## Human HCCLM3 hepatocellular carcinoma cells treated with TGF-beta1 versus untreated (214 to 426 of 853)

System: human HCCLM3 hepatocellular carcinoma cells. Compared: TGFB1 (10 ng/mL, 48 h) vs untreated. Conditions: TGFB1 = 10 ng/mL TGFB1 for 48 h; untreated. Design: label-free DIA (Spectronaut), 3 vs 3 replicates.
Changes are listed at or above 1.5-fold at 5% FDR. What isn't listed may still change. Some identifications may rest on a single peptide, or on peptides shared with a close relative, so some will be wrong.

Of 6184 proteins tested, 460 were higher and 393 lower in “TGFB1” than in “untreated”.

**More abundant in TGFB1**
ARHGEF40 [Q8TER5]: 2.9-fold, 3/3 agree; PDLIM7 [Q9NR12]: 2.9-fold, 3/3 agree; CDH6 [P55285]: 2.9-fold, 3/3 agree; TULP3 [O75386]: 2.9-fold, 3/3 agree; DMD [P11532]: 2.8-fold, 3/3 agree; SERPINE2 [P07093]: 2.8-fold, 3/3 agree; MAGED1 [Q9Y5V3]: 2.8-fold, 3/3 agree; KEAP1 [Q14145]: 2.8-fold, 3/3 agree; ITPKC [Q96DU7]: 2.7-fold, 3/3 agree; HMOX1 [P09601]: 2.7-fold, 3/3 agree; LASP1 [Q14847]: 2.7-fold, 3/3 agree; UNC13D [Q70J99]: 2.7-fold, 3/3 agree; PTGES [O14684]: 2.7-fold, 3/3 agree; ARSA [P15289]: 2.7-fold, 3/3 agree; ADAM8 [P78325]: 2.7-fold, 2/2 agree; CDA [P32320]: 2.7-fold, 3/3 agree.
ITGA2 [P17301]: 2.7-fold, 3/3 agree; HRAS [P01112]: 2.6-fold, 3/3 agree; PAWR [Q96IZ0]: 2.6-fold, 3/3 agree; SYT11 [Q9BT88]: 2.6-fold, 3/3 agree; SPANXA1 [Q9NS26]: 2.6-fold, 3/3 agree; MB21D2 [Q8IYB1]: 2.6-fold, 3/3 agree; JUNB [P17275]: 2.6-fold, 3/3 agree; MTTP [P55157]: 2.6-fold, 3/3 agree; GMIP [Q9P107]: 2.5-fold, 3/3 agree; FSTL1 [Q12841]: 2.5-fold, 3/3 agree; MAPK8IP3 [Q9UPT6]: 2.5-fold, 3/3 agree; MMP14 [P50281]: 2.5-fold, 3/3 agree; MISP [Q8IVT2]: 2.5-fold, 3/3 agree; TBC1D2B [Q9UPU7]: 2.5-fold, 3/3 agree; PACS1 [Q6VY07]: 2.5-fold, 3/3 agree; CDKN2A/CDKN2B [P42771]: 2.5-fold, 3/3 agree.
MICAL2 [O94851]: 2.5-fold, 3/3 agree; PALLD [Q8WX93]: 2.5-fold, 3/3 agree; LMCD1 [Q9NZU5]: 2.5-fold, 3/3 agree; RASA4B/RASA4 [C9J798]: 2.5-fold, 3/3 agree; CAPN6 [Q9Y6Q1]: 2.4-fold, 3/3 agree; CMTR1 [Q8N1G2]: 2.4-fold, 3/3 agree; RPL35 [P42766]: 2.4-fold, 3/3 agree; SYDE1 [Q6ZW31]: 2.4-fold, 3/3 agree; ILK [Q13418]: 2.4-fold, 3/3 agree; PBXIP1 [Q96AQ6]: 2.4-fold, 3/3 agree; AMPD3 [Q01432]: 2.4-fold, 3/3 agree; SPATS2 [Q86XZ4]: 2.4-fold, 3/3 agree; RBMXL1 [Q96E39]: 2.4-fold, 3/3 agree; FAM210A [Q96ND0]: 2.4-fold, 3/3 agree; RLN2 [P04090]: 2.4-fold, 3/3 agree; MAF1 [Q9H063]: 2.4-fold, 2/2 agree.
NPC2 [P61916]: 2.3-fold, 3/3 agree; DENND2B [P78524]: 2.3-fold, 3/3 agree; ZFYVE1 [Q9HBF4]: 2.3-fold, 3/3 agree; GSDME [O60443]: 2.3-fold, 3/3 agree; PLSCR3 [Q9NRY6]: 2.3-fold, 3/3 agree; CCND1 [P24385]: 2.3-fold, 3/3 agree; TPM1 [P09493]: 2.3-fold, 3/3 agree; SPTBN2 [O15020]: 2.3-fold, 3/3 agree; TSPYL2 [Q9H2G4]: 2.3-fold, 3/3 agree; CD68 [P34810]: 2.3-fold, 3/3 agree; EPN3 [Q9H201]: 2.3-fold, 3/3 agree; PUS7L [Q9H0K6]: 2.3-fold, 3/3 agree; ABCA1 [O95477]: 2.3-fold, 3/3 agree; LUZP1 [Q86V48]: 2.2-fold, 3/3 agree; NAB2 [Q15742]: 2.2-fold, 3/3 agree; CAVIN3 [Q969G5]: 2.2-fold, 3/3 agree.
MPP1 [Q00013]: 2.2-fold, 3/3 agree; CRIP2 [P52943]: 2.2-fold, 3/3 agree; MYH9 [P35579]: 2.2-fold, 3/3 agree; PPP1R14B [Q96C90]: 2.2-fold, 3/3 agree; HMGA1 [P17096]: 2.2-fold, 3/3 agree; AKAP12 [Q02952]: 2.2-fold, 3/3 agree; CEP63 [Q96MT8]: 2.2-fold, 3/3 agree; PLEKHS1 [Q5SXH7]: 2.2-fold, 3/3 agree; CSTB [P04080]: 2.2-fold, 3/3 agree; H2AX/H2AC1 [P16104]: 2.2-fold, 3/3 agree; RPP25L [Q8N5L8]: 2.2-fold, 3/3 agree; PPP2R5B [Q15173]: 2.2-fold, 3/3 agree; LIPA [P38571]: 2.2-fold, 3/3 agree; TUBA4A [P68366]: 2.2-fold, 3/3 agree; KIF1B [O60333]: 2.2-fold, 3/3 agree; ARNT [P27540]: 2.2-fold, 3/3 agree.
GRAMD1A [Q96CP6]: 2.1-fold, 3/3 agree; PNPLA2 [Q96AD5]: 2.1-fold, 3/3 agree; TPST1 [O60507]: 2.1-fold, 3/3 agree; USP35 [Q9P2H5]: 2.1-fold, 3/3 agree; DOCK4 [Q8N1I0]: 2.1-fold, 3/3 agree; DDX11L8/DDX12P/DDX11 [A8MPP1]: 2.1-fold, 3/3 agree; ITGAV [P06756]: 2.1-fold, 3/3 agree; SPANXB1 [Q9NS25]: 2.1-fold, 3/3 agree; CALD1 [Q05682]: 2.1-fold, 3/3 agree; TNS3 [Q68CZ2]: 2.1-fold, 3/3 agree; GLS [O94925]: 2.1-fold, 3/3 agree; FOXK2 [Q01167]: 2.1-fold, 3/3 agree; ANTXR2 [P58335]: 2.1-fold, 3/3 agree; ECE1 [P42892]: 2.1-fold, 3/3 agree; TGFB1 [P01137]: 2.1-fold, 3/3 agree; FN1 [P02751]: 2.1-fold, 3/3 agree.
RRAS [P10301]: 2.1-fold, 3/3 agree; DNAJB4 [Q9UDY4]: 2.1-fold, 3/3 agree; EIF4EBP1 [Q13541]: 2-fold, 3/3 agree; TPX2 [Q9ULW0]: 2-fold, 3/3 agree; FERMT2 [Q96AC1]: 2-fold, 3/3 agree; STXBP5 [Q5T5C0]: 2-fold, 3/3 agree; ATP6V0D2 [Q8N8Y2]: 2-fold, 3/3 agree; MYL1/MYL3 [P05976]: 2-fold, 3/3 agree; WDR59 [Q6PJI9]: 2-fold, 3/3 agree; RIPOR1 [Q6ZS17]: 2-fold, 3/3 agree; PARVA [Q9NVD7]: 2-fold, 3/3 agree.

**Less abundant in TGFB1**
PKMYT1 [Q99640]: 2.4-fold, 3/3 agree; UBE2C [O00762]: 2.4-fold, 3/3 agree; GCC2 [Q8IWJ2]: 2.4-fold, 3/3 agree; AGR2 [O95994]: 2.4-fold, 3/3 agree; SLC1A4 [P43007]: 2.4-fold, 3/3 agree; NSMCE4A [Q9NXX6]: 2.4-fold, 3/3 agree; SLC6A6 [P31641]: 2.4-fold, 3/3 agree; SRFBP1 [Q8NEF9]: 2.4-fold, 3/3 agree; EXOSC2 [Q13868]: 2.3-fold, 3/3 agree; ADGRE5 [P48960]: 2.3-fold, 3/3 agree; SSX1 [Q16384]: 2.3-fold, 3/3 agree; CKS1B [P61024]: 2.3-fold, 3/3 agree; VAMP5 [O95183]: 2.3-fold, 2/2 agree; GPATCH2 [Q9NW75]: 2.3-fold, 3/3 agree; TSPAN7 [P41732]: 2.3-fold, 3/3 agree; MED18 [Q9BUE0]: 2.3-fold, 3/3 agree.
PYM1 [Q9BRP8]: 2.3-fold, 3/3 agree; VRK3 [Q8IV63]: 2.3-fold, 2/2 agree; FN3K [Q9H479]: 2.3-fold, 3/3 agree; SQSTM1 [Q13501]: 2.3-fold, 3/3 agree; POLE4 [Q9NR33]: 2.3-fold, 3/3 agree; UBE2S [Q16763]: 2.2-fold, 3/3 agree; ARFGEF3 [Q5TH69]: 2.2-fold, 3/3 agree; DIMT1 [Q9UNQ2]: 2.2-fold, 3/3 agree; GPAT4 [Q86UL3]: 2.2-fold, 3/3 agree; ASF1B [Q9NVP2]: 2.2-fold, 3/3 agree; POGK [Q9P215]: 2.2-fold, 3/3 agree; PKP3 [Q9Y446]: 2.2-fold, 3/3 agree; FAM83D [Q9H4H8]: 2.2-fold, 3/3 agree; SPOUT1 [Q5T280]: 2.2-fold, 3/3 agree; POLD3 [Q15054]: 2.2-fold, 3/3 agree; NABP1 [Q96AH0]: 2.2-fold, 3/3 agree.
CAST [P20810]: 2.2-fold, 3/3 agree; GPATCH4 [Q5T3I0]: 2.2-fold, 3/3 agree; AKR1D1 [P51857]: 2.2-fold, 3/3 agree; PBK [Q96KB5]: 2.1-fold, 3/3 agree; MID1IP1 [Q9NPA3]: 2.1-fold, 3/3 agree; WWP1 [Q9H0M0]: 2.1-fold, 2/2 agree; RIOK1 [Q9BRS2]: 2.1-fold, 3/3 agree; SOAT1 [P35610]: 2.1-fold, 3/3 agree; FDX1 [P10109]: 2.1-fold, 3/3 agree; TK1 [P04183]: 2.1-fold, 3/3 agree; EZH2 [Q15910]: 2.1-fold, 3/3 agree; TRIM72 [Q6ZMU5]: 2.1-fold, 3/3 agree; ENTPD5 [O75356]: 2.1-fold, 3/3 agree; DDX43 [Q9NXZ2]: 2.1-fold, 3/3 agree; SLC12A2 [P55011]: 2.1-fold, 3/3 agree; TAF8 [Q7Z7C8]: 2.1-fold, 2/2 agree.
CRYL1 [Q9Y2S2]: 2.1-fold, 2/2 agree; AKAP1 [Q92667]: 2.1-fold, 3/3 agree; FDFT1 [P37268]: 2.1-fold, 3/3 agree; KCTD14 [Q9BQ13]: 2.1-fold, 2/2 agree; PRIM2 [P49643]: 2.1-fold, 3/3 agree; CERS6 [Q6ZMG9]: 2.1-fold, 3/3 agree; NAPRT [Q6XQN6]: 2-fold, 3/3 agree; ACBD5 [Q5T8D3]: 2-fold, 3/3 agree; NDC80 [O14777]: 2-fold, 2/2 agree; ARR3 [P36575]: 2-fold, 2/2 agree; CBX8 [Q9HC52]: 2-fold, 3/3 agree; ANLN [Q9NQW6]: 2-fold, 3/3 agree; HSD17B2 [P37059]: 2-fold, 2/2 agree; PSAT1 [Q9Y617]: 2-fold, 3/3 agree; NIFK [Q9BYG3]: 2-fold, 3/3 agree; HMCES [Q96FZ2]: 2-fold, 3/3 agree.
GDA [Q9Y2T3]: 2-fold, 3/3 agree; MCM2 [P49736]: 2-fold, 3/3 agree; MAP3K3 [Q99759]: 2-fold, 2/2 agree; CHAF1A [Q13111]: 2-fold, 3/3 agree; RRM1 [P23921]: 2-fold, 3/3 agree; PLK1 [P53350]: 2-fold, 3/3 agree; PDE3B [Q13370]: 2-fold, 3/3 agree; PLS1 [Q14651]: 2-fold, 3/3 agree; PRIM1 [P49642]: 2-fold, 3/3 agree; TMEM14C [Q9P0S9]: 2-fold, 3/3 agree; GINS1 [Q14691]: 2-fold, 3/3 agree; UHRF1 [Q96T88]: 1.9-fold, 3/3 agree; CLMN [Q96JQ2]: 1.9-fold, 3/3 agree; FKBP14 [Q9NWM8]: 1.9-fold, 3/3 agree; CYP51A1 [Q16850]: 1.9-fold, 3/3 agree; CHLSN [Q9BRJ6]: 1.9-fold, 3/3 agree.
PSMB2 [P49721]: 1.9-fold, 3/3 agree; SMIM26 [A0A096LP01]: 1.9-fold, 3/3 agree; TFRC [P02786]: 1.9-fold, 3/3 agree; ERMP1 [Q7Z2K6]: 1.9-fold, 3/3 agree; EMP3 [P54852]: 1.9-fold, 2/2 agree; COL12A1 [Q99715]: 1.9-fold, 3/3 agree; RCCD1 [A6NED2]: 1.9-fold, 2/2 agree; SDCBP [O00560]: 1.9-fold, 3/3 agree; TMEM147 [Q9BVK8]: 1.9-fold, 3/3 agree; WDR62 [O43379]: 1.9-fold, 3/3 agree; PCBD1 [P61457]: 1.9-fold, 3/3 agree; SCAMP1 [O15126]: 1.9-fold, 3/3 agree; SLC43A2 [Q8N370]: 1.9-fold, 2/2 agree; ARRB1 [P49407]: 1.8-fold, 3/3 agree; SPC24 [Q8NBT2]: 1.8-fold, 3/3 agree; KPNA2 [P52292]: 1.8-fold, 3/3 agree.
LYAR [Q9NX58]: 1.8-fold, 3/3 agree; RBM47 [A0AV96]: 1.8-fold, 3/3 agree; EFNB1 [P98172]: 1.8-fold, 3/3 agree; SYNE3 [Q6ZMZ3]: 1.8-fold, 3/3 agree; NAPEPLD [Q6IQ20]: 1.8-fold, 3/3 agree; SPAG1 [Q07617]: 1.8-fold, 3/3 agree; CDC20 [Q12834]: 1.8-fold, 3/3 agree; DOP1B [Q9Y3R5]: 1.8-fold, 2/2 agree; ALCAM [Q13740]: 1.8-fold, 3/3 agree; MIF4GD [A9UHW6]: 1.8-fold, 3/3 agree.